ABC transporter related protein (ZMO1790) in Zymomonas mobilis

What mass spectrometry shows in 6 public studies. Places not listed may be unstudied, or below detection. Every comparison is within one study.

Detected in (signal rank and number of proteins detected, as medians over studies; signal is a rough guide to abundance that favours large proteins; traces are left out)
- cultured cells | rank 860 of 1500 (6 studies, 760 to 990)

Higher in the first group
- extracellular fraction (culture supernatant) of Zymomonas mobilis ZM4 expressing Caulobacter crescentus glycosyl hydrolase GH3; cellobiose-adapted growth vs glucose growth: 2x (n=3)

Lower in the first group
- Zymomonas mobilis ZM4 cultures grown anaerobically; 50% hydrolysate vs minimal medium: 1.5x (n=3)
- Zymomonas mobilis ZM4 cultures grown anaerobically; 100% hydrolysate vs minimal medium: 2.1x (n=3)